Pseudomonas putida PP_0639, DUF4276 family protein

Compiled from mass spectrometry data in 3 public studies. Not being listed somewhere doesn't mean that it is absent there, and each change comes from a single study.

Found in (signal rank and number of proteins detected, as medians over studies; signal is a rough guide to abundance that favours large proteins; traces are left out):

- cultured cells; no. 1200 of 1700 (1 study)

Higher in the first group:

- 50 uM PQQ vs DMSO, start-phase culture [Pseudomonas putida KT2440 cells]: 1.5-fold (n=4)

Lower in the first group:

- 0.2 mM NaF vs no NaF in crcB deletion [Pseudomonas putida KT2440 cells in early exponential growth]: 1.5-fold (n=3)

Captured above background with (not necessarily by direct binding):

- PQQ2 probe vs native PQQ [Pseudomonas putida KT2440 cells labeled in situ and enriched on streptavidin]: 2.1-fold (n=4)